# Cricetulus griseus Psmb2 (Proteasome subunit beta)

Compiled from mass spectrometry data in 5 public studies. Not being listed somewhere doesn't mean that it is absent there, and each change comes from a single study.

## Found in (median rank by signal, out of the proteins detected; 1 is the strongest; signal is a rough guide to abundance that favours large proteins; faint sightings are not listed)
CHO cells: rank 170 of 1100 (1 study)
CHO-K1 cells: rank 480 of 4400 (3 studies, 480 to 720)
CHO-K1GS cells: rank 1300 of 4700 (1 study)

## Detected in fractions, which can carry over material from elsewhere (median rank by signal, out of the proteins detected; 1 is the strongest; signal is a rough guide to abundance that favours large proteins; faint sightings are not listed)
CHO cells, culture medium: rank 180 of 1400 (1 study)